# Spermine synthase SPE4 (SPE4), Saccharomyces cerevisiae

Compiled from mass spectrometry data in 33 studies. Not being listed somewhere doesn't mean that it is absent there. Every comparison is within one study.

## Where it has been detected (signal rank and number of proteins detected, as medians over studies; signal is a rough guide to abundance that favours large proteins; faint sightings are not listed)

• cultured cells  no. 1800 of 3600 (32 studies, middle half 1600 to 2300)

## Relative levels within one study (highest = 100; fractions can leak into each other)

• fractions of cultured cells: cytosol 100, 1,000 g pellet 23, 24,000 g pellet 21, 12,000 g pellet 20, down to 6,000 g pellet 14

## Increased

• atg13 deletion vs wild type, both under nitrogen starvation, in Saccharomyces cerevisiae W303-derived yeast cells: 1.8-fold (n=3)
• atg13 pho81 double deletion vs wild type, both under nitrogen starvation, in Saccharomyces cerevisiae W303-derived yeast cells: 1.8-fold (n=3)
• desiccated and rehydrated soluble fraction vs total lysate, in clarified lysate of Saccharomyces cerevisiae BY4742 cells from log-phase culture: 2.2-fold (n=3)

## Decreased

• tunicamycin (4 h) vs untreated, in wild-type Saccharomyces cerevisiae cells grown in SCD medium: 1.5-fold (n=4)
• ethanol vs glucose as carbon source, wild type, in Saccharomyces cerevisiae cells: 1.5-fold (n=4)